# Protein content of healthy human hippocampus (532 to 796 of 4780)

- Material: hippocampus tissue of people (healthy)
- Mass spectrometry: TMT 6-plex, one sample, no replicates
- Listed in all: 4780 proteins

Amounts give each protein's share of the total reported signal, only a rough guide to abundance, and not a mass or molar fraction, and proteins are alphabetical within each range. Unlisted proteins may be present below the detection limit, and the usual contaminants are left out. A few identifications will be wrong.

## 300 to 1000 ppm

| gene | protein id | protein |
| --- | --- | --- |
| ABLIM1 | O14639 | Actin-binding LIM protein 1 |
| ABR | Q12979 | Active breakpoint cluster region-related protein |
| ACTN2 | P35609 | Alpha-actinin-2 |
| ADD3 | Q9UEY8 | Gamma-adducin |
| AFG3L2 | Q9Y4W6 | Mitochondrial inner membrane m-AAA protease component AFG3L2 |
| AGL | P35573 | Glycogen debranching enzyme |
| AK1 | P00568 | Adenylate kinase isoenzyme 1 |
| AK5 | Q9Y6K8 | Adenylate kinase isoenzyme 5 |
| AKR7A2 | O43488 | Aflatoxin B1 aldehyde reductase member 2 |
| ANXA2 | P07355 | Annexin A2 |
| AP3D1 | O14617 | AP-3 complex subunit delta-1 |
| APMAP | Q9HDC9 | Adipocyte plasma membrane-associated protein |
| AQP4 | P55087 | Aquaporin-4 |
| ARHGAP1 | Q07960 | Rho GTPase-activating protein 1 |
| ARPC5L | Q9BPX5 | Actin-related protein 2/3 complex subunit 5-like protein |
| ATP1B2 | P14415 | Sodium/potassium-transporting ATPase subunit beta-2 |
| ATP5PB | P24539 | ATP synthase peripheral stalk subunit b, mitochondrial |
| ATP5PF | P18859 | ATP synthase peripheral stalk subunit F6, mitochondrial |
| BCAS1 | O75363 | Breast carcinoma-amplified sequence 1 |
| CACYBP | Q9HB71 | Calcyclin-binding protein |
| CADM2 | Q8N3J6 | Cell adhesion molecule 2 |
| CALR | P27797 | Calreticulin |
| CAMK4 | Q16566 | Calcium/calmodulin-dependent protein kinase type IV |
| CASK | O14936 | Peripheral plasma membrane protein CASK |
| CASKIN1 | Q8WXD9 | Caskin-1 |
| CD59 | P13987 | CD59 glycoprotein |
| CDC37 | Q16543 | Hsp90 co-chaperone Cdc37 |
| CHL1 | O00533 | Neural cell adhesion molecule L1-like protein |
| CIT | O14578 | Citron Rho-interacting kinase |
| CLDN11 | O75508 | Claudin-11 |
| CLTA | P09496 | Clathrin light chain A |
| CLTB | P09497 | Clathrin light chain B |
| CLU | P10909 | Clusterin |
| CNRIP1 | Q96F85 | CB1 cannabinoid receptor-interacting protein 1 |
| COPS4 | Q9BT78 | COP9 signalosome complex subunit 4 |
| CORO2B | Q9UQ03 | Coronin-2B |
| COTL1 | Q14019 | Coactosin-like protein |
| CPLX2 | Q6PUV4 | Complexin-2 |
| CRAT | P43155 | Carnitine O-acetyltransferase |
| CRIP2 | P52943 | Cysteine-rich protein 2 |
| CTBP1 | Q13363 | C-terminal-binding protein 1 |
| CUL3 | Q13618 | Cullin-3 |
| DARS1 | P14868 | Aspartate--tRNA ligase, cytoplasmic |
| DBNL | Q9UJU6 | Drebrin-like protein |
| DCLK2 | Q8N568 | Serine/threonine-protein kinase DCLK2 |
| DDB1 | Q16531 | DNA damage-binding protein 1 |
| DECR1 | Q16698 | 2,4-dienoyl-CoA reductase [(3E)-enoyl-CoA-producing], mitochondrial |
| DGLUCY | Q7Z3D6 | D-glutamate cyclase, mitochondrial |
| DLG3 | Q92796 | Disks large homolog 3 |
| DNAJA2 | O60884 | DnaJ homolog subfamily A member 2 |
| DNAJB4 | Q9UDY4 | DnaJ homolog subfamily B member 4 |
| DYNC1LI1 | Q9Y6G9 | Cytoplasmic dynein 1 light intermediate chain 1 |
| EEF1A1 | P68104 | Elongation factor 1-alpha 1 |
| EEF1B2 | P24534 | Elongation factor 1-beta |
| EEF1G | P26641 | Elongation factor 1-gamma |
| EFHD2 | Q96C19 | EF-hand domain-containing protein D2 |
| EIF4G1 | Q04637 | Eukaryotic translation initiation factor 4 gamma 1 |
| EPRS1 | P07814 | Bifunctional glutamate/proline--tRNA ligase |
| FABP7 | O15540 | Fatty acid-binding protein, brain |
| FHL1 | Q13642 | Four and a half LIM domains protein 1 |
| FKBP4 | Q02790 | Peptidyl-prolyl cis-trans isomerase FKBP4 |
| FLNB | O75369 | Filamin-B |
| FLOT2 | Q14254 | Flotillin-2 |
| FMNL2 | Q96PY5 | Formin-like protein 2 |
| GANAB | Q14697 | Neutral alpha-glucosidase AB |
| GAP43 | P17677 | Neuromodulin |
| GARS1 | P41250 | Glycine--tRNA ligase |
| GDAP1 | Q8TB36 | Ganglioside-induced differentiation-associated protein 1 |
| GGCT | O75223 | Gamma-glutamylcyclotransferase |
| GIT1 | Q9Y2X7 | ARF GTPase-activating protein GIT1 |
| GLO1 | Q04760 | Lactoylglutathione lyase |
| GNG2 | P59768 | Guanine nucleotide-binding protein G(I)/G(S)/G(O) subunit gamma-2 |
| GPD1 | P21695 | Glycerol-3-phosphate dehydrogenase [NAD(+)], cytoplasmic |
| GPD1L | Q8N335 | Glycerol-3-phosphate dehydrogenase 1-like protein |
| GPHN | Q9NQX3 | Gephyrin |
| GPX4 | P36969 | Phospholipid hydroperoxide glutathione peroxidase GPX4 |
| GRB2 | P62993 | Growth factor receptor-bound protein 2 |
| GRIPAP1 | Q4V328 | GRIP1-associated protein 1 |
| GSR | P00390 | Glutathione reductase, mitochondrial |
| GSS | P48637 | Glutathione synthetase |
| H1-3 | P16402 | Histone H1.3 |
| H4C1 | P62805 | Histone H4 |
| HADH | Q16836 | Hydroxyacyl-coenzyme A dehydrogenase, mitochondrial |
| HAGH | Q16775 | Hydroxyacylglutathione hydrolase, mitochondrial |
| HARS1 | P12081 | Histidine--tRNA ligase, cytoplasmic |
| HEPACAM | Q14CZ8 | Hepatic and glial cell adhesion molecule |
| HGS | O14964 | Hepatocyte growth factor-regulated tyrosine kinase substrate |
| HINT1 | P49773 | Adenosine 5'-monophosphoramidase HINT1 |
| HNRNPA1 | P09651 | Heterogeneous nuclear ribonucleoprotein A1 |
| HNRNPA3 | P51991 | Heterogeneous nuclear ribonucleoprotein A3 |
| HNRNPC | P07910 | Heterogeneous nuclear ribonucleoproteins C1/C2 |
| HNRNPK | P61978 | Heterogeneous nuclear ribonucleoprotein K |
| HNRNPM | P52272 | Heterogeneous nuclear ribonucleoprotein M |
| HPRT1 | P00492 | Hypoxanthine-guanine phosphoribosyltransferase |
| HSD17B4 | P51659 | Peroxisomal multifunctional enzyme type 2 |
| HSPB1 | P04792 | Heat shock protein beta-1 |
| HSPG2 | P98160 | Basement membrane-specific heparan sulfate proteoglycan core protein |
| HUWE1 | Q7Z6Z7 | E3 ubiquitin-protein ligase HUWE1 |
| IARS2 | Q9NSE4 | Isoleucine--tRNA ligase, mitochondrial |
| IDH3G | P51553 | Isocitrate dehydrogenase [NAD] subunit gamma, mitochondrial |
| ILF3 | Q12906 | Interleukin enhancer-binding factor 3 |
| IMPA1 | P29218 | Inositol monophosphatase 1 |
| IPO5 | O00410 | Importin-5 |
| ITSN1 | Q15811 | Intersectin-1 |
| KCNAB2 | Q13303 | Voltage-gated potassium channel subunit beta-2 |
| KIAA0513 | O60268 | Uncharacterized protein KIAA0513 |
| KIF1A | Q12756 | Kinesin-like protein KIF1A |
| KTN1 | Q86UP2 | Kinectin |
| LANCL1 | O43813 | Glutathione S-transferase LANCL1 |
| LAP3 | P28838 | Cytosol aminopeptidase |
| LETM1 | O95202 | Mitochondrial proton/calcium exchanger protein |
| LRRC47 | Q8N1G4 | Leucine-rich repeat-containing protein 47 |
| LTA4H | P09960 | Leukotriene A-4 hydrolase |
| MADD | Q8WXG6 | MAP kinase-activating death domain protein |
| MAOA | P21397 | Amine oxidase [flavin-containing] A |
| MAT2A | P31153 | S-adenosylmethionine synthase isoform type-2 |
| MINK1 | Q8N4C8 | Misshapen-like kinase 1 |
| MYH11 | P35749 | Myosin-11 |
| MYL12B | O14950 | Myosin regulatory light chain 12B |
| MYL6B | P14649 | Myosin light chain 6B |
| NAMPT | P43490 | Nicotinamide phosphoribosyltransferase |
| NCS1 | P62166 | Neuronal calcium sensor 1 |
| NDUFA10 | O95299 | NADH dehydrogenase [ubiquinone] 1 alpha subcomplex subunit 10, mitochondrial |
| NDUFB10 | O96000 | NADH dehydrogenase [ubiquinone] 1 beta subcomplex subunit 10 |
| NEGR1 | Q7Z3B1 | Neuronal growth regulator 1 |
| NIPSNAP1 | Q9BPW8 | Protein NipSnap homolog 1 |
| NRGN | Q92686 | Neurogranin |
| NRXN3 | Q9Y4C0 | Neurexin-3 |
| NT5DC3 | Q86UY8 | 5'-nucleotidase domain-containing protein 3 |
| PAICS | P22234 | Bifunctional phosphoribosylaminoimidazole carboxylase/phosphoribosylaminoimidazole succinocarboxamide synthetase |
| PCBP2 | Q15366 | Poly(rC)-binding protein 2 |
| PCCA | P05165 | Propionyl-CoA carboxylase alpha chain, mitochondrial |
| PCCB | P05166 | Propionyl-CoA carboxylase beta chain, mitochondrial |
| PCDH1 | Q08174 | Protocadherin-1 |
| PDIA4 | P13667 | Protein disulfide-isomerase A4 |
| PDXK | O00764 | Pyridoxal kinase |
| PGRMC1 | O00264 | Membrane-associated progesterone receptor component 1 |
| PHYHIP | Q92561 | Phytanoyl-CoA hydroxylase-interacting protein |
| PHYHIPL | Q96FC7 | Phytanoyl-CoA hydroxylase-interacting protein-like |
| PIN1 | Q13526 | Peptidyl-prolyl cis-trans isomerase NIMA-interacting 1 |
| PIP4K2B | P78356 | Phosphatidylinositol 5-phosphate 4-kinase type-2 beta |
| PITPNA | Q00169 | Phosphatidylinositol transfer protein alpha isoform |
| PPA1 | Q15181 | Inorganic pyrophosphatase |
| PPP1CB | P62140 | Serine/threonine-protein phosphatase PP1-beta catalytic subunit |
| PPP1R7 | Q15435 | Protein phosphatase 1 regulatory subunit 7 |
| PPP2R2A | P63151 | Serine/threonine-protein phosphatase 2A 55 kDa regulatory subunit B alpha isoform |
| PPP2R5D | Q14738 | Serine/threonine-protein phosphatase 2A 56 kDa regulatory subunit delta isoform |
| PPP3CB | P16298 | Serine/threonine-protein phosphatase 2B catalytic subunit beta isoform |
| PPP5C | P53041 | Serine/threonine-protein phosphatase 5 |
| PREP | P48147 | Prolyl endopeptidase |
| PREPL | Q4J6C6 | Prolyl endopeptidase-like |
| PRKAR2A | P13861 | cAMP-dependent protein kinase type II-alpha regulatory subunit |
| PRKCE | Q02156 | Protein kinase C epsilon type |
| PSMA6 | P60900 | Proteasome subunit alpha type-6 |
| PSMC2 | P35998 | 26S proteasome regulatory subunit 7 |
| PSMC3 | P17980 | 26S proteasome regulatory subunit 6A |
| PSMD2 | Q13200 | 26S proteasome non-ATPase regulatory subunit 2 |
| PTGES3 | Q15185 | Prostaglandin E synthase 3 |
| PTPRS | Q13332 | Receptor-type tyrosine-protein phosphatase S |
| PURA | Q00577 | Transcriptional activator protein Pur-alpha |
| PYGM | P11217 | Glycogen phosphorylase, muscle form |
| RAB11B | Q15907 | Ras-related protein Rab-11B |
| RAB3C | Q96E17 | Ras-related protein Rab-3C |
| RAB6A | P20340 | Ras-related protein Rab-6A |
| RACK1 | P63244 | Small ribosomal subunit protein RACK1 |
| RALA | P11233 | Ras-related protein Ral-A |
| RARS1 | P54136 | Arginine--tRNA ligase, cytoplasmic |
| RHOB | P62745 | Rho-related GTP-binding protein RhoB |
| RPH3A | Q9Y2J0 | Rabphilin-3A |
| RPS19 | P39019 | Small ribosomal subunit protein eS19 |
| RTCB | Q9Y3I0 | RNA-splicing ligase RtcB homolog |
| RTN3 | O95197 | Reticulon-3 |
| RYR2 | Q92736 | Ryanodine receptor 2 |
| S100A13 | Q99584 | Protein S100-A13 |
| SARS1 | P49591 | Serine--tRNA ligase, cytoplasmic |
| SBDS | Q9Y3A5 | Ribosome maturation protein SBDS |
| SBF1 | O95248 | Myotubularin-related protein 5 |
| SDHB | P21912 | Succinate dehydrogenase [ubiquinone] iron-sulfur subunit, mitochondrial |
| SEPTIN9 | Q9UHD8 | Septin-9 |
| SFPQ | P23246 | Splicing factor, proline- and glutamine-rich |
| SFXN3 | Q9BWM7 | Sideroflexin-3 |
| SH3BGRL | O75368 | Adapter SH3BGRL |
| SH3GL3 | Q99963 | Endophilin-A3 |
| SHANK3 | Q9BYB0 | SH3 and multiple ankyrin repeat domains protein 3 |
| SKP1 | P63208 | S-phase kinase-associated protein 1 |
| SNCB | Q16143 | Beta-synuclein |
| SND1 | Q7KZF4 | Staphylococcal nuclease domain-containing protein 1 |
| SPTB | P11277 | Spectrin beta chain, erythrocytic |
| STRAP | Q9Y3F4 | Serine-threonine kinase receptor-associated protein |
| SV2B | Q7L1I2 | Synaptic vesicle glycoprotein 2B |
| SYNPO | Q8N3V7 | Synaptopodin |
| TPD52 | P55327 | Tumor protein D52 |
| TPM1 | P09493 | Tropomyosin alpha-1 chain |
| TPPP3 | Q9BW30 | Tubulin polymerization-promoting protein family member 3 |
| TPT1 | P13693 | Translationally-controlled tumor protein |
| UBA6 | A0AVT1 | Ubiquitin-like modifier-activating enzyme 6 |
| UQCRB | P14927 | Cytochrome b-c1 complex subunit 7 |
| UQCRFS1 | P47985 | Cytochrome b-c1 complex subunit Rieske, mitochondrial |
| USO1 | O60763 | General vesicular transport factor p115 |
| USP7 | Q93009 | Ubiquitin carboxyl-terminal hydrolase 7 |
| VAMP2 | P63027 | Vesicle-associated membrane protein 2 |
| WARS1 | P23381 | Tryptophan--tRNA ligase, cytoplasmic |
| WASF1 | Q92558 | Actin-binding protein WASF1 |
| WDR44 | Q5JSH3 | WD repeat-containing protein 44 |
| XRCC5 | P13010 | X-ray repair cross-complementing protein 5 |
| XRCC6 | P12956 | X-ray repair cross-complementing protein 6 |
| YWHAB | P31946 | 14-3-3 protein beta/alpha |

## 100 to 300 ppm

| gene | protein id | protein name |
| --- | --- | --- |
| ABHD10 | Q9NUJ1 | Palmitoyl-protein thioesterase ABHD10, mitochondrial |
| ABI2 | Q9NYB9 | Abl interactor 2 |
| ACYP2 | P14621 | Acylphosphatase-2 |
| AIFM1 | O95831 | Apoptosis-inducing factor 1, mitochondrial |
| AK4 | P27144 | Adenylate kinase 4, mitochondrial |
| ANLN | Q9NQW6 | Anillin |
| ANXA7 | P20073 | Annexin A7 |
| APOD | P05090 | Apolipoprotein D |
| ARHGEF2 | Q92974 | Rho guanine nucleotide exchange factor 2 |
| ARHGEF7 | Q14155 | Rho guanine nucleotide exchange factor 7 |
| BRSK1 | Q8TDC3 | Serine/threonine-protein kinase BRSK1 |
| BSG | P35613 | Basigin |
| C4B | P0C0L5 | Complement C4-B |
| CADM4 | Q8NFZ8 | Cell adhesion molecule 4 |
| CPE | P16870 | Carboxypeptidase E |
| DLGAP1 | O14490 | Disks large-associated protein 1 |
| DYNC1LI2 | O43237 | Cytoplasmic dynein 1 light intermediate chain 2 |
| ERP29 | P30040 | Endoplasmic reticulum resident protein 29 |
| GMFB | P60983 | Glia maturation factor beta |
| GNA13 | Q14344 | Guanine nucleotide-binding protein subunit alpha-13 |
| GSK3A | P49840 | Glycogen synthase kinase-3 alpha |
| HNRNPR | O43390 | Heterogeneous nuclear ribonucleoprotein R |
| IDH1 | O75874 | Isocitrate dehydrogenase [NADP] cytoplasmic |
| KIF5B | P33176 | Kinesin-1 heavy chain |
| LANCL2 | Q9NS86 | LanC-like protein 2 |
| LLGL1 | Q15334 | Lethal(2) giant larvae protein homolog 1 |
| LY6H | O94772 | Lymphocyte antigen 6H |
| MAPK10 | P53779 | Mitogen-activated protein kinase 10 |
| MAPK3 | P27361 | Mitogen-activated protein kinase 3 |
| MATR3 | P43243 | Matrin-3 |
| NDRG4 | Q9ULP0 | Protein NDRG4 |
| NDUFA2 | O43678 | NADH dehydrogenase [ubiquinone] 1 alpha subcomplex subunit 2 |
| NDUFA8 | P51970 | NADH dehydrogenase [ubiquinone] 1 alpha subcomplex subunit 8 |
| NDUFS3 | O75489 | NADH dehydrogenase [ubiquinone] iron-sulfur protein 3, mitochondrial |
| NUDC | Q9Y266 | Nuclear migration protein nudC |
| PA2G4 | Q9UQ80 | Proliferation-associated protein 2G4 |
| PALS2 | Q9NZW5 | Protein PALS2 |
| PPIF | P30405 | Peptidyl-prolyl cis-trans isomerase F, mitochondrial |
| PRKAR1A | P10644 | cAMP-dependent protein kinase type I-alpha regulatory subunit |
| PRKCSH | P14314 | Glucosidase 2 subunit beta |
| PRXL2A | Q9BRX8 | Peroxiredoxin-like 2A |
| PSMA1 | P25786 | Proteasome subunit alpha type-1 |
| PSMC1 | P62191 | 26S proteasome regulatory subunit 4 |
| PSMC5 | P62195 | 26S proteasome regulatory subunit 8 |
| PSMD1 | Q99460 | 26S proteasome non-ATPase regulatory subunit 1 |
| PSMD13 | Q9UNM6 | 26S proteasome non-ATPase regulatory subunit 13 |
| RABEP1 | Q15276 | Rab GTPase-binding effector protein 1 |
| RAP2B | P61225 | Ras-related protein Rap-2b |
| RASAL1 | O95294 | RasGAP-activating-like protein 1 |
| RBMX | P38159 | RNA-binding motif protein, X chromosome |
| SCG2 | P13521 | Secretogranin-2 |
| SLC17A7 | Q9P2U7 | Vesicular glutamate transporter 1 |
| TAGLN2 | P37802 | Transgelin-2 |
| TFAM | Q00059 | Transcription factor A, mitochondrial |
| TPP2 | P29144 | Tripeptidyl-peptidase 2 |
| UBE2V1 | Q13404 | Ubiquitin-conjugating enzyme E2 variant 1 |
| USP9X | Q93008 | Ubiquitin carboxyl-terminal hydrolase 9X |
| WDR47 | O94967 | WD repeat-containing protein 47 |